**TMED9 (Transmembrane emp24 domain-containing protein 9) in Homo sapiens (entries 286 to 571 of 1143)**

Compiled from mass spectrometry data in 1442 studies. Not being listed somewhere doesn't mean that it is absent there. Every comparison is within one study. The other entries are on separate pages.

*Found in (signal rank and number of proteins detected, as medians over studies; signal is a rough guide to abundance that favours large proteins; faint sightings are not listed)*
* colon — #840 of 4300 (9 studies, middle half 830 to 1000)
* iPSC-derived astrocytes (Homo sapiens with JC polyomavirus) — #1100 of 7600 (1 study)
* mature monocyte-derived dendritic cells — #790 of 3800 (1 study)
* placental villi — #730 of 3200 (1 study)
* mature monocyte-derived dendritic cells (Homo sapiens with human herpesvirus 1) — #790 of 3800 (1 study)
* SQ20B cells — #730 of 3200 (1 study)
* embryo — #440 of 1200 (1 study)
* OPM-2 cells — #1200 of 8100 (1 study)
* HPAF-II cells — #800 of 3800 (2 studies, 790 to 800)
* Huh7 xenograft tumor (Homo sapiens with Mus musculus) — #860 of 4400 (1 study)
* LPS141 cells — #1100 of 6600 (1 study)
* BLM cells — #1100 of 7700 (1 study)
* myoblasts (Homo sapiens with Zika virus) — #750 of 3300 (1 study)
* cancer-associated fibroblasts — #1100 of 6700 (2 studies, 760 to 1400)
* tumor pericytes — #980 of 5600 (1 study)
* ACH-3P cells — #670 of 2600 (1 study)
* kidney organoids — #820 of 3800 (2 studies, 600 to 1000)
* H1944 cells — #680 of 2700 (1 study)
* organotypic epidermis — #1100 of 6700 (1 study)
* HL-60 cells — #890 of 4600 (6 studies, 570 to 2600)
* bronchial epithelial cells — #800 of 3700 (3 studies, 710 to 1300)
* amnion — #610 of 2100 (1 study)
* H4 neuroglioma cells — #780 of 3500 (1 study)
* NCI-H2030 cells — #990 of 5600 (2 studies, 820 to 1200)
* kidney tubular epithelial cells — #1300 of 9200 (1 study)
* iPSC-derived macrophages — #890 of 4500 (4 studies, 720 to 1100)
* 22Rv1 cells — #950 of 5100 (9 studies, middle half 840 to 1200)
* GP2d cells — #1000 of 6200 (1 study)
* monocyte-derived mature dendritic cells (Homo sapiens with Human alphaherpesvirus 1) — #830 of 3900 (1 study)
* lung airway cells — #520 of 1500 (1 study)
* Flp-In T-REx 293 cells — #1200 of 8300 (1 study)
* MCF10A cells — #900 of 4500 (10 studies, middle half 570 to 1000)
* LNCaP cells — #950 of 5000 (8 studies, middle half 720 to 1300)
* ovarian carcinoma — #890 of 4400 (1 study)
* glioblastoma stem cells — #730 of 2900 (2 studies, 410 to 1000)
* honeycomb cyst airway — #800 of 3500 (1 study)
* THP-1 macrophages — #850 of 4000 (10 studies, middle half 660 to 1200)
* RMG-1 cells — #680 of 2500 (1 study)
* U251 cells — #990 of 5400 (3 studies, 970 to 1300)
* fibroblastic foci — #600 of 2000 (2 studies, 430 to 780)
* HEK293 Flp-In cells — #1200 of 8400 (1 study)
* LUHMES cells — #930 of 4700 (2 studies, 710 to 1200)
* PLB-985 cells — #1000 of 5900 (1 study)
* RERF-LC-KJ cells — #780 of 3300 (1 study)
* trophoblast stem cells — #980 of 5200 (2 studies, 540 to 1400)
* LS180 cells — #1400 of 11000 (1 study)
* MCF7-TR cells — #760 of 3100 (1 study)
* dermal lymphatic endothelial cells — #930 of 4600 (1 study)
* BT12 cells — #660 of 2400 (1 study)
* frontal lobe — #740 of 3000 (1 study)
* 2-cell embryo — #1100 of 6100 (1 study)
* NCH82 cells — #700 of 2600 (1 study)
* liver microtissues — #500 of 1300 (1 study)
* KM12 cells — #1000 of 5500 (2 studies, 750 to 1300)
* pancreatic stroma — #1000 of 5300 (1 study)
* Burkitt lymphoma tumor — #960 of 4900 (1 study)
* BE(2)-C cells — #1000 of 5400 (2 studies, 330 to 1700)
* blood platelets — #600 of 1900 (3 studies, 540 to 810)
* NT2 cells — #1100 of 6100 (2 studies, 880 to 1300)
* meibomian gland carcinoma cells — #860 of 3800 (1 study)
* DU145 cells — #1100 of 6200 (2 studies, 740 to 1500)
* THP-1 cells (Homo sapiens with Mycobacterium marinum) — #770 of 3100 (1 study)
* Kasumi-1 cells — #1000 of 5200 (2 studies, 940 to 1100)
* astrocytes — #890 of 4000 (3 studies, 620 to 1000)
* 2102Ep cells — #800 of 3200 (1 study)
* trophectoderm stem cells — #770 of 3000 (1 study)
* ABC-1 cells — #820 of 3300 (1 study)
* WI-38 cells — #710 of 2500 (1 study)
* liver sinusoidal endothelial cells — #1200 of 6800 (1 study)
* iPSC-derived cortical neurons — #1000 of 5500 (2 studies, 960 to 1100)
* glioma stem cells — #1200 of 7000 (3 studies, 910 to 1400)
* intestinal epithelial cell monolayers — #1000 of 5500 (1 study)
* hepatocytes — #840 of 3500 (7 studies, 600 to 1100)
* adipocytes — #880 of 3700 (2 studies, 570 to 1200)
* MIA PaCa-2 cells — #1000 of 5000 (12 studies, middle half 820 to 1200)
* cartilage chondrocytes — #800 of 3100 (1 study)
* MRC-5 cells — #860 of 3600 (2 studies, 280 to 1400)
* macrophages — #870 of 3600 (2 studies, 790 to 940)
* neural progenitor cells — #1200 of 6500 (4 studies, 380 to 1800)
* CD8+ T cell clones — #770 of 2800 (1 study)
* fibroblasts (Homo sapiens with human cytomegalovirus) — #1200 of 6600 (1 study)
* ventricular zone — #740 of 2600 (1 study)
* peripheral blood leukemia cells — #1100 of 5600 (3 studies, 970 to 1100)
* SiHa cells (Homo sapiens with Human papillomavirus type 16) — #910 of 3900 (1 study)
* T-ALL cells — #1300 of 7500 (1 study)
* brain — #1000 of 5100 (3 studies, 650 to 2100)
* 451Lu cells — #920 of 4000 (1 study)
* epidermis of skin equivalent — #880 of 3700 (1 study)
* chorionic villi — #400 of 770 (1 study)
* ascending colon — #700 of 2300 (1 study)
* patient-derived glioblastoma cells — #930 of 4100 (1 study)
* SF188 cells — #770 of 2800 (1 study)
* peripheral blood leukocytes — #940 of 4100 (1 study)
* iPSC-derived midbrain progenitor cells — #1200 of 6700 (1 study)
* carotid atherosclerotic plaque — #810 of 3000 (2 studies, 710 to 910)
* synovial fibroblasts — #940 of 4100 (2 studies, 920 to 960)
* epidermis — #670 of 2100 (4 studies, 620 to 950)
* brainstem organoids — #810 of 3000 (1 study)
* skeletal muscle fibers — #720 of 2400 (2 studies, 550 to 890)
* melanoma — #1300 of 7300 (3 studies, 1000 to 1400)
* blastocyst — #1100 of 5800 (1 study)
* A549-ACE2 cells (Homo sapiens with Severe acute respiratory syndrome-related coronavirus) — #1100 of 5700 (1 study)
* dermis — #740 of 2500 (2 studies, 720 to 760)
* CD4+ T cells — #1100 of 5200 (4 studies, 390 to 1200)
* SUM159PT cells — #1100 of 5600 (6 studies, 580 to 2700)
* MKL-1 cells (Homo sapiens with Merkel cell polyomavirus) — #930 of 3900 (1 study)
* germinal vesicle oocytes — #1200 of 6000 (1 study)
* ovary — #890 of 3600 (2 studies, 330 to 1500)
* pancreatic tumor — #1100 of 5100 (4 studies, 490 to 2300)
* SK-HEP-1 cells — #900 of 3600 (1 study)
* colorectal tumor — #950 of 4000 (5 studies, 600 to 1800)
* HCT-15 cells — #1200 of 5900 (2 studies, 600 to 1700)
* CFPAC-1 cells — #700 of 2200 (2 studies, 560 to 850)
* monocytes — #820 of 3000 (3 studies, 400 to 1300)
* MCF7 and T47D cells — #1300 of 7400 (1 study)
* A549 cells (Homo sapiens with Severe acute respiratory syndrome coronavirus 2) — #960 of 4100 (4 studies, 860 to 2700)
* Panc-1 cells — #1200 of 5900 (7 studies, 640 to 1700)
* epiretinal membrane — #510 of 1200 (1 study)
* hematopoietic stem cells — #890 of 3500 (1 study)
* dermal microvascular endothelial cells — #1200 of 6700 (2 studies, 1200 to 1300)
* 786-O cells — #710 of 2200 (1 study)
* QBI-293 cells — #1300 of 7000 (1 study)
* peripheral blood AML blasts — #1100 of 5500 (1 study)
* arterial media — #390 of 670 (1 study)
* Ewing sarcoma cells — #1300 of 7300 (1 study)
* PL45 cells — #760 of 2500 (1 study)
* MDA-MB-231 cells — #1000 of 4500 (37 studies, middle half 760 to 1700)
* sonicate fluid — #800 of 2700 (1 study)
* breast cell lines — #740 of 2300 (1 study)
* skeletal muscle myotubes — #900 of 3400 (2 studies, 470 to 1300)
* T24 cells — #840 of 3000 (3 studies, 530 to 1100)
* CaOV3 cells — #1100 of 5000 (1 study)
* jejunal mucosa — #1200 of 6400 (1 study)
* enteroids — #1200 of 6300 (1 study)
* tumor — #1200 of 6200 (1 study)
* T cells — #970 of 3900 (6 studies, 590 to 1200)
* PL-21 cells — #1200 of 5700 (1 study)
* WPMY-1 cells — #860 of 3100 (1 study)
* Tig120 fibroblasts — #920 of 3500 (1 study)
* CHME3 cells — #960 of 3800 (1 study)
* blood neutrophils — #960 of 3800 (9 studies, middle half 720 to 1300)
* VCaP cells — #1200 of 6300 (2 studies, 810 to 1700)
* SCaBER cells — #1100 of 5400 (1 study)
* SK-MEL-239 cells — #1100 of 4700 (1 study)
* bladder cancer cell lines — #1100 of 4900 (1 study)
* HCT116 cells — #1100 of 5300 (33 studies, middle half 810 to 1300)
* HFF cells infected with parasites (Toxoplasma gondii with Homo sapiens) — #1000 of 4000 (1 study)
* inner limiting membrane — #410 of 670 (1 study)
* coronary artery endothelial cells — #980 of 3900 (4 studies, 490 to 2500)
* MM6 cells — #1200 of 5900 (1 study)
* ReN-derived astrocytes — #760 of 2300 (1 study)
* EOL-1 cells — #1200 of 5900 (1 study)
* Jurkat cells — #1300 of 6500 (13 studies, middle half 940 to 1900)
* HCC1937 cells — #1000 of 4100 (1 study)
* THP-1 cells (Homo sapiens with Semliki Forest virus) — #1100 of 4900 (1 study)
* UM-UC-3 cells — #1100 of 5200 (1 study)
* ChiPS4 cells — #980 of 3900 (1 study)
* gastric tumor stroma — #620 of 1500 (1 study)
* luminal progenitor cells — #1200 of 5800 (1 study)
* OVCAR-8 cells — #1200 of 6000 (3 studies, 660 to 1900)
* subcutaneous adipose tissue — #1000 of 3900 (3 studies, 930 to 1700)
* HMEC-1 cells — #920 of 3300 (1 study)
* aortic valve — #990 of 3800 (1 study)
* SW620 cells — #1100 of 5000 (6 studies, 470 to 1800)
* infrarenal aorta — #770 of 2300 (1 study)
* cortical plate — #810 of 2600 (1 study)
* lentoid bodies — #1500 of 8700 (1 study)
* A549 cells (Homo sapiens with Simian adenovirus Y25 with Severe acute respiratory syndrome coronavirus 2) — #1300 of 6400 (1 study)
* temporal cortex — #1100 of 4800 (2 studies, 620 to 1600)
* olfactory mucosa — #930 of 3300 (1 study)
* pancreatic stellate cells — #1100 of 4200 (1 study)
* esophagus — #940 of 3400 (5 studies, 440 to 1300)
* cardiac organoids — #1200 of 5200 (2 studies, 1000 to 1300)
* SK-MEL-147 cells — #1400 of 8000 (1 study)
* bronchial epithelial cells (Homo sapiens with Severe acute respiratory syndrome-related coronavirus) — #1200 of 5400 (1 study)
* podocytes — #840 of 2700 (2 studies, 650 to 1000)
* cartilage — #410 of 620 (1 study)
* A549-ACE2 cells (Homo sapiens with Severe acute respiratory syndrome coronavirus 2) — #1200 of 5700 (3 studies, 1000 to 1500)
* CD4+CCR6+ T cells — #1200 of 5000 (1 study)
* cortical organoids — #1100 of 4800 (5 studies, 440 to 1900)
* internal thoracic artery endothelial cells — #900 of 3000 (1 study)
* A549-ACE2 cells — #1200 of 5700 (3 studies, 1100 to 1400)
* SW48 cells — #960 of 3400 (1 study)
* HEK293 cells — #1200 of 5700 (50 studies, middle half 900 to 1500)
* pancreatic neuroendocrine neoplasm — #1400 of 7000 (1 study)
* KG-1 cells — #1300 of 6000 (1 study)
* U2OS cells — #1200 of 5000 (19 studies, middle half 670 to 1700)
* GAMG cells — #1400 of 7000 (2 studies, 1300 to 1500)
* LN-229 cells — #740 of 2000 (2 studies, 280 to 1200)
* breast — #1100 of 4200 (4 studies, 900 to 1400)
* H1688 cells — #780 of 2200 (1 study)
* BJ-5ta cells — #1300 of 6400 (1 study)
* HFFF-TERT fibroblasts — #1400 of 6900 (2 studies, 1200 to 1500)
* BT-549 cells — #1300 of 5900 (4 studies, 920 to 2300)
* HaCaT cells — #1200 of 5300 (6 studies, 480 to 2100)
* Caki-2 cells — #960 of 3300 (1 study)
* HEK293T cells — #1200 of 5100 (46 studies, middle half 940 to 1600)
* MDA-MB-468 cells — #1300 of 5600 (5 studies, 850 to 3400)
* glomerulus — #880 of 2700 (2 studies, 880 to 890)
* HFFF-TERT fibroblasts (Homo sapiens with Vaccinia virus) — #1400 of 6900 (2 studies, 1200 to 1600)
* MM.1S cells — #1200 of 5400 (7 studies, 890 to 3000)
* NT2-D1 cells — #1200 of 4800 (1 study)
* DLD-1 cells — #1100 of 4200 (8 studies, middle half 800 to 1500)
* Ramos cells — #1100 of 4500 (5 studies, 840 to 1400)
* differentiated neurons — #970 of 3200 (1 study)
* SK-OV-3 cells — #1100 of 4400 (4 studies, 620 to 1400)
* MO3.13 cells — #840 of 2400 (2 studies, 830 to 860)
* exocrine pancreas parenchyma — #850 of 2500 (1 study)
* Caco-2 cells — #1200 of 4500 (7 studies, 640 to 2700)
* SW480 and SW620 cells — #1000 of 3700 (1 study)
* CD8+ T cells — #880 of 2600 (3 studies, 520 to 1300)
* SKOV3-IP1 cells — #1400 of 6300 (1 study)
* OE19 cells — #990 of 3200 (1 study)
* RC-K8 cells — #1500 of 7800 (1 study)
* MKN cells — #820 of 2200 (1 study)
* K562 cells — #1400 of 6200 (20 studies, middle half 770 to 2300)
* A375 cells — #1300 of 5600 (14 studies, middle half 1100 to 1700)
* CD34+ bone marrow cells — #1100 of 4100 (1 study)
* duodenum — #680 of 1500 (1 study)
* monocyte-derived dendritic cells — #810 of 2100 (1 study)
* Hs68 cells — #600 of 1200 (1 study)
* BPH1 cells — #700 of 1600 (1 study)
* cervical squamous cell carcinoma cells — #1400 of 6300 (1 study)
* peripheral blood mononuclear cells — #1400 of 6100 (4 studies, 770 to 2200)
* skin — #950 of 2900 (11 studies, middle half 760 to 1200)
* UPMM3 cells — #1000 of 3200 (1 study)
* LS1034 cells — #1600 of 7900 (1 study)
* 92-1 cells — #960 of 2900 (1 study)
* prostate tumor xenograft — #680 of 1500 (1 study)
* A549 cells (Homo sapiens with Human adenovirus C serotype 5) — #1300 of 5600 (1 study)
* MelJuSo cells — #1300 of 5000 (2 studies, 1200 to 1300)
* SD-1 cells — #1300 of 5700 (1 study)
* OMM2.3 cells — #1000 of 3300 (1 study)
* gastric tumor tissue immune cells — #720 of 1600 (1 study)
* ECRF24 cells — #1000 of 3300 (1 study)
* HEL cells — #1300 of 5500 (1 study)
* circulating osteoprogenitor cells — #950 of 2900 (1 study)
* 1321N1 cells — #1900 of 11000 (1 study)
* SIG-M5 cells — #1400 of 5800 (1 study)
* KG-1a cells — #1400 of 6000 (1 study)
* N/TERT keratinocytes — #1200 of 4700 (1 study)
* appendix — #800 of 2000 (1 study)
* neutrophils — #1000 of 3100 (4 studies, 880 to 1200)
* HepaRG cells — #850 of 2200 (3 studies, 660 to 1100)
* myoblasts — #940 of 2700 (2 studies, 890 to 990)
* DKFZ-BT40 cells — #1400 of 5600 (1 study)
* HLE-B3 cells — #1200 of 4600 (1 study)
* NUGC cells — #860 of 2200 (1 study)
* UT-7 cells — #1400 of 5900 (1 study)
* colorectal cancer organoids — #1500 of 6300 (2 studies, 1100 to 1900)
* A549 cells (Homo sapiens with Influenza B virus) — #1300 of 5300 (1 study)
* activated CD4+ T cells — #1100 of 3400 (1 study)
* fibroblasts (Homo sapiens with Human betaherpesvirus 5) — #1500 of 6900 (1 study)
* bronchial epithelial cells (Homo sapiens with Severe acute respiratory syndrome coronavirus 2) — #1400 of 5400 (1 study)
* UPMD2 cells — #1000 of 3200 (1 study)
* JJN-3 cells — #1700 of 8400 (1 study)
* WaGa cells (Homo sapiens with Merkel cell polyomavirus) — #1200 of 4200 (1 study)
* RKO cells — #1400 of 5200 (9 studies, middle half 990 to 1500)
* BxPC-3 cells — #910 of 2400 (1 study)
* high-grade glioma — #1100 of 3500 (2 studies, 1000 to 1200)
* MRC-5 cells (Homo sapiens with Simian adenovirus Y25 with Severe acute respiratory syndrome coronavirus 2) — #1400 of 5900 (1 study)
* urothelial cells (Homo sapiens with BK polyomavirus) — #1600 of 7500 (1 study)
* Hs 578T cells — #1400 of 5600 (2 studies, 660 to 2200)
* interventricular septum — #1400 of 5400 (1 study)
* neuroepithelial stem cells — #1100 of 3200 (1 study)
* mural thrombus — #790 of 1700 (1 study)
* HPAC cells — #930 of 2400 (3 studies, 860 to 1100)
* induced regulatory T cells — #1100 of 3500 (1 study)
* SU-DIPGXIII cells — #970 of 2600 (1 study)
* oral squamous cell carcinoma — #1300 of 4600 (1 study)
* Expi293F cells — #1100 of 3400 (1 study)
* stem cell-derived cardiomyocyte aggregates — #1200 of 4000 (1 study)
* MOLT-16 cells — #1100 of 3400 (1 study)
* craniopharyngioma — #1100 of 3600 (1 study)
* urothelial cells — #1700 of 7500 (1 study)
* lung microvascular endothelial cells — #1300 of 4600 (1 study)
* HK-2 cells — #1300 of 4600 (2 studies, 700 to 1900)
* SK-N-BE(2) cells — #1600 of 6600 (2 studies, 1200 to 1900)
* neurons — #1500 of 5800 (1 study)
* mesangial cells — #1600 of 6800 (1 study)
* TEX cells — #1600 of 6800 (1 study)
* iPSC-derived dopaminergic neurons — #1800 of 8800 (1 study)
* Huh7 cells (Homo sapiens with MERS coronavirus) — #1600 of 6900 (1 study)
* midbrain organoids — #1300 of 4400 (2 studies, 950 to 1600)
* heart — #1100 of 3500 (4 studies, 950 to 1600)
* paraganglioma — #1100 of 3500 (1 study)